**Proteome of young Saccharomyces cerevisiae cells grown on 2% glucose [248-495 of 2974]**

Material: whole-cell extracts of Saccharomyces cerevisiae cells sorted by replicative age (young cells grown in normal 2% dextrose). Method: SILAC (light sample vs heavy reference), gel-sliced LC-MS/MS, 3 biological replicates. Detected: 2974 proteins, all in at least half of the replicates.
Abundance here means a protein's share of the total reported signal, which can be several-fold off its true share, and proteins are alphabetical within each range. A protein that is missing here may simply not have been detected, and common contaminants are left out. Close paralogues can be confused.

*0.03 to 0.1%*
gene	protein_name
AAT2	Aspartate aminotransferase, cytoplasmic
ABF2	ARS-binding factor 2, mitochondrial
ADE12	Adenylosuccinate synthetase
ADE2	Phosphoribosylaminoimidazole carboxylase
ALD4	Potassium-activated aldehyde dehydrogenase, mitochondrial
APA1	Protein APA1
ARO2	Chorismate synthase ARO2
ARO4	Phospho-2-dehydro-3-deoxyheptonate aldolase, tyrosine-inhibited
BAT1	Branched-chain-amino-acid aminotransferase, mitochondrial
BFR1	Nuclear segregation protein BFR1
BMH2	Protein BMH2
CAM1	Elongation factor 1-gamma 1
CBR1	NADH-cytochrome b5 reductase 1
CCT2	T-complex protein 1 subunit beta
CCT4	T-complex protein 1 subunit delta
CCT5	T-complex protein 1 subunit epsilon
CCT6	T-complex protein 1 subunit zeta
CCT7	T-complex protein 1 subunit eta
CCT8	T-complex protein 1 subunit theta
CDC3	Cell division control protein 3
CDC33	Eukaryotic translation initiation factor 4E
CIT1	Citrate synthase, mitochondrial
COP1	Coatomer subunit alpha
COR1	Cytochrome b-c1 complex subunit 1, mitochondrial
CPR1	Peptidyl-prolyl cis-trans isomerase
CPR6	Peptidyl-prolyl cis-trans isomerase CPR6
CRM1	Exportin-1
CRN1	Coronin-like protein
DED81	Asparagine--tRNA ligase, cytoplasmic
DHH1	ATP-dependent RNA helicase DHH1
DLD3	D-2-hydroxyglutarate--pyruvate transhydrogenase DLD3
DPM1	Dolichol-phosphate mannosyltransferase
DPS1	Aspartate--tRNA ligase, cytoplasmic
DYS1	Deoxyhypusine synthase
ECM33	Cell wall protein ECM33
EDE1	EH domain-containing and endocytosis protein 1
EGD2	Nascent polypeptide-associated complex subunit alpha
ERG9	Squalene synthase ERG9
FAA4	Long-chain-fatty-acid--CoA ligase 4
FRD1	Fumarate reductase 1
FUM1	Fumarate hydratase, mitochondrial
FUR1	Uracil phosphoribosyltransferase
GCD11	Eukaryotic translation initiation factor 2 subunit gamma
GCV2	Glycine dehydrogenase (decarboxylating), mitochondrial
GDI1	Rab GDP-dissociation inhibitor
GET3	ATPase GET3
GFA1	Glutamine--fructose-6-phosphate aminotransferase [isomerizing]
GLR1	Glutathione reductase
GPP2	Glycerol-1-phosphate phosphohydrolase 2
GRE3	NADPH-dependent aldose reductase GRE3
GUK1	Guanylate kinase
GVP36	Protein GVP36
HHF1	Histone H4
HIS7	Imidazole glycerol phosphate synthase hisHF
HNT1	Adenosine 5'-monophosphoramidase HNT1
HRI1	Protein HRI1
HSP10	10 kDa heat shock protein, mitochondrial
HSP26	Heat shock protein 26
HSP78	Heat shock protein 78, mitochondrial
HST2	NAD-dependent protein deacetylase HST2
HTS1	Histidine--tRNA ligase, mitochondrial
IDP1	Isocitrate dehydrogenase [NADP], mitochondrial
IMD4	Inosine-5'-monophosphate dehydrogenase 4
ISW1	ISWI chromatin-remodeling complex ATPase ISW1
KES1	Oxysterol-binding protein homolog 4
KGD1	2-oxoglutarate dehydrogenase, mitochondrial
KRS1	Lysine--tRNA ligase, cytoplasmic
LAP3	Cysteine proteinase 1, mitochondrial
LEU4	2-isopropylmalate synthase
LYS2	L-2-aminoadipate reductase
LYS20	Homocitrate synthase, cytosolic isozyme
MBF1	Multiprotein-bridging factor 1
MCR1	NADH-cytochrome b5 reductase 2
MDH1	Malate dehydrogenase, mitochondrial
MIR1	Mitochondrial phosphate carrier protein
MIS1	C-1-tetrahydrofolate synthase, mitochondrial
MRH1	Protein MRH1
MSA2	Putative transcriptional activator MSA2
MVD1	Diphosphomevalonate decarboxylase
MYO4	Myosin-4
NCL1	Multisite-specific tRNA:(cytosine-C(5))-methyltransferase
NCP1	NADPH--cytochrome P450 reductase
NIP1	Eukaryotic translation initiation factor 3 subunit C
NOP1	rRNA 2'-O-methyltransferase fibrillarin
NOP56	Nucleolar protein 56
NPT1	Nicotinate phosphoribosyltransferase
NUP84	Nucleoporin NUP84
OXP1	5-oxoprolinase
PAA1	Polyamine N-acetyltransferase 1
PDB1	Pyruvate dehydrogenase E1 component subunit beta, mitochondrial
PDR5	Pleiotropic ABC efflux transporter of multiple drugs
PEP4	Saccharopepsin
PEX25	Peroxisomal membrane protein PEX25
PHO88	SRP-independent targeting protein 3
POL30	Proliferating cell nuclear antigen
PRD1	Saccharolysin
PRO2	Gamma-glutamyl phosphate reductase
PRO3	Pyrroline-5-carboxylate reductase
PRT1	Eukaryotic translation initiation factor 3 subunit B
PTR2	Peptide transporter PTR2
QCR2	Cytochrome b-c1 complex subunit 2, mitochondrial
QRI1	UDP-N-acetylglucosamine pyrophosphorylase
RIB4	6,7-dimethyl-8-ribityllumazine synthase
RLI1	Translation initiation factor RLI1
RNR1	Ribonucleoside-diphosphate reductase large chain 1
RNR2	Ribonucleoside-diphosphate reductase small chain 1
RPA135	DNA-directed RNA polymerase I subunit RPA135
RPB2	DNA-directed RNA polymerase II subunit RPB2
RPL22A	Large ribosomal subunit protein eL22A
RPL38	Large ribosomal subunit protein eL38
RPL42A/RPL42B	Large ribosomal subunit protein eL42A
RPL43A/RPL43B	Large ribosomal subunit protein eL43A
RPL6A	Large ribosomal subunit protein eL6A
RPN1	26S proteasome regulatory subunit RPN1
RPN2	26S proteasome regulatory subunit RPN2
RPP2A	Large ribosomal subunit protein P2A
RPP2B	Large ribosomal subunit protein P2B
RPS10B/RPS10A	Small ribosomal subunit protein eS10B
RPS1B	Small ribosomal subunit protein eS1B
RPS21A	Small ribosomal subunit protein eS21A
RPS28A	Small ribosomal subunit protein eS28A
RPT2	26S proteasome regulatory subunit 4 homolog
RPT5	26S proteasome regulatory subunit 6A
RRP5	rRNA biogenesis protein RRP5
SAC1	Phosphatidylinositol-3-phosphatase SAC1
SAM1	S-adenosylmethionine synthase 1
SAR1	Small COPII coat GTPase SAR1
SBP1	Single-stranded nucleic acid-binding protein
SCS2	Vesicle-associated membrane protein-associated protein SCS2
SEC13	Protein transport protein SEC13
SEC14	SEC14 cytosolic factor
SEC17	Alpha-soluble NSF attachment protein
SEC18	Vesicular-fusion protein SEC18
SEC21	Coatomer subunit gamma
SEC23	Protein transport protein SEC23
SEC24	Protein transport protein SEC24
SEC26	Coatomer subunit beta
SEC63	Protein translocation protein SEC63
SER1	Phosphoserine aminotransferase
SER3	D-3-phosphoglycerate dehydrogenase 1
SGT2	Small glutamine-rich tetratricopeptide repeat-containing protein 2
SHM1	Serine hydroxymethyltransferase, mitochondrial
SIS1	Protein SIS1
SPF1	Endoplasmic reticulum transmembrane helix translocase
SPT16	FACT complex subunit SPT16
SPT6	Transcription elongation factor SPT6
SRP1	Importin subunit alpha
SUI2	Eukaryotic translation initiation factor 2 subunit alpha
TCP1	T-complex protein 1 subunit alpha
TIF3	Eukaryotic translation initiation factor 4B
TIF4631	Eukaryotic initiation factor 4F subunit p150
TPM1	Tropomyosin-1
TPS1	Alpha,alpha-trehalose-phosphate synthase [UDP-forming] 56 kDa subunit
TRP2	Anthranilate synthase component 1
TRX1	Thioredoxin-1
TRX2	Thioredoxin-2
TSL1	Trehalose synthase complex regulatory subunit TSL1
TUB1	Tubulin alpha-1 chain
TYS1	Tyrosine--tRNA ligase, cytoplasmic
URA5	Orotate phosphoribosyltransferase 1
VMA13	V-type proton ATPase subunit H
VMA5	V-type proton ATPase subunit C
WRS1	Tryptophan--tRNA ligase, cytoplasmic
YDJ1	Mitochondrial protein import protein MAS5
YMR099C	Glucose-6-phosphate 1-epimerase
YMR226C	NADP-dependent 3-hydroxy acid dehydrogenase
YPR1	Aldehyde reductase YPR1
ZEO1	Protein ZEO1
ZUO1	Zuotin
ZWF1	Glucose-6-phosphate 1-dehydrogenase

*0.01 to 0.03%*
gene_name	description
ADH6	NADP-dependent alcohol dehydrogenase 6
AIM9	Altered inheritance of mitochondria protein 9, mitochondrial
AIP1	Actin-interacting protein 1
ALD5	Aldehyde dehydrogenase 5, mitochondrial
ARA1	D-arabinose dehydrogenase [NAD(P)+] heavy chain
ARB1	ABC transporter ATP-binding protein ARB1
ARF2	ADP-ribosylation factor 2
ARG1	Argininosuccinate synthase
ARG4	Argininosuccinate lyase
ARI1	NADPH-dependent aldehyde reductase ARI1
ARO3	Phospho-2-dehydro-3-deoxyheptonate aldolase, phenylalanine-inhibited
ARP3	Actin-related protein 3
ATP16	ATP synthase subunit delta, mitochondrial
ATP3	ATP synthase subunit gamma, mitochondrial
BCY1	cAMP-dependent protein kinase regulatory subunit
BGL2	Glucan 1,3-beta-glucosidase
CDC37	Hsp90 co-chaperone Cdc37
CLU1	Clustered mitochondria protein 1
CMP2	Serine/threonine-protein phosphatase 2B catalytic subunit A2
CPS1	Carboxypeptidase S
DBP2	ATP-dependent RNA helicase DBP2
DBP5	ATP-dependent RNA helicase DBP5
DCS2	Inactive diphosphatase DCS2
EGD1	Nascent polypeptide-associated complex subunit beta-1
FKS1	1,3-beta-glucan synthase component FKS1
FSH1	Family of serine hydrolases 1
GGA2	ADP-ribosylation factor-binding protein GGA2
GLN1	Glutamine synthetase
GLY1	Low specificity L-threonine aldolase
GPH1	Glycogen phosphorylase
GSY2	Glycogen [starch] synthase isoform 2
HIS1	ATP phosphoribosyltransferase
HMF1	Protein HMF1
ILV1	Threonine dehydratase, mitochondrial
IMD2	Inosine-5'-monophosphate dehydrogenase 2
LIA1	Deoxyhypusine hydroxylase
LSC1	Succinate--CoA ligase [ADP-forming] subunit alpha, mitochondrial
LYS12	Homoisocitrate dehydrogenase, mitochondrial
MDN1	Midasin
MRP8	Uncharacterized protein MRP8
MYO2	Myosin-2
NOP58	Nucleolar protein 58
PDX3	Pyridoxamine 5'-phosphate oxidase
PNC1	Nicotinamidase
PRE8	Proteasome subunit alpha type-2
PRE9	Proteasome subunit alpha type-3
PST2	Protoplast secreted protein 2
PUB1	Nuclear and cytoplasmic polyadenylated RNA-binding protein PUB1
PYC2	Pyruvate carboxylase 2
RPN12	26S proteasome regulatory subunit RPN12
RPN6	26S proteasome regulatory subunit RPN6
RPN7	26S proteasome regulatory subunit RPN7
RPS26A	Small ribosomal subunit protein eS26A
RPS29A	Small ribosomal subunit protein uS14A
RPT1	26S proteasome regulatory subunit 7 homolog
RPT4	26S proteasome subunit RPT4
RTT101	Cullin-8
RVB1	RuvB-like protein 1
SCL1	Proteasome subunit alpha type-1
SEC27	Coatomer subunit beta'
SKP1	Suppressor of kinetochore protein 1
SOD2	Superoxide dismutase [Mn], mitochondrial
TCB3	Tricalbin-3
TIF34	Eukaryotic translation initiation factor 3 subunit I
TIF5	Eukaryotic translation initiation factor 5
TPD3	Protein phosphatase PP2A regulatory subunit A
TRP3	Multifunctional tryptophan biosynthesis protein
XRN1	5'-3' exoribonuclease 1
YBR056W	Uncharacterized glycosyl hydrolase YBR056W
YCP4	Flavoprotein-like protein YCP4
YHB1	Flavohemoprotein
YJL055W	LOG family protein YJL055W
YMR178W	Uncharacterized protein YMR178W
YNK1	Nucleoside diphosphate kinase
YNL134C	Uncharacterized protein YNL134C
YOL098C	Uncharacterized protein YOL098C
YPL225W	Protein PBDC1 homolog
YRA1	RNA annealing protein YRA1